Title: PPP1R7, protein phosphatase 1, regulatory subunit 7, Equus caballus

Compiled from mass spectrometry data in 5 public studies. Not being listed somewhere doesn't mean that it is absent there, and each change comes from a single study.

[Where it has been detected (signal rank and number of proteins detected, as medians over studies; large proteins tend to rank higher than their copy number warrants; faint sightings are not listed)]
* right ventricle — no. 720 of 4600 (1 study)
* myofibroblasts — no. 710 of 3200 (1 study)
* left atrium — no. 760 of 3100 (3 studies, 760 to 1200)
* right atrium — no. 890 of 3900 (2 studies, 640 to 1100)
* left ventricle — no. 950 of 3600 (2 studies, 750 to 1100)
* endometrium — no. 1100 of 2000 (1 study)